## Gallus gallus PRPSAP1 (Phosphoribosyl pyrophosphate synthetase associated protein 1)

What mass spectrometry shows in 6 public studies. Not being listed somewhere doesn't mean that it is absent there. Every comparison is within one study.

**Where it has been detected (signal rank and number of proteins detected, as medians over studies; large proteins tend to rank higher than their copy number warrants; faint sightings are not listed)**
- midbrain: rank 930 of 5800 (1 study)
- chondrogenic micromass culture: rank 1500 of 5900 (1 study)
- DT40 cells: rank 1900 of 4100 (1 study)
- liver: rank 2500 of 5300 (1 study)
- brain: rank 4100 of 6300 (1 study)

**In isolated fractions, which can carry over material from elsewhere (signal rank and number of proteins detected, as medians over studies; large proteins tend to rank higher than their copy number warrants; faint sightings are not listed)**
- pectoralis major muscle, sarcoplasmic reticulum: rank 380 of 1700 (1 study)